**Cytochrome P450 (Cyp2b23), Mus musculus [E9Q593]**

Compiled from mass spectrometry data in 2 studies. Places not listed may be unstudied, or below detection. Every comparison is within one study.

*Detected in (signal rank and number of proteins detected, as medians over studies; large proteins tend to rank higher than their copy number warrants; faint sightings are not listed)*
small intestine  #2700 of 5200 (1 study)
brain  #5200 of 11000 (1 study)
kidney  #5600 of 11000 (1 study)

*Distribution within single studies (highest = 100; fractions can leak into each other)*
liver 100, brain 48, kidney 38
lung 100, small intestine 72, liver 43

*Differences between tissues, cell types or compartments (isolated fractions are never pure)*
Mus musculus; liver vs brain: 2.1x higher (n=2)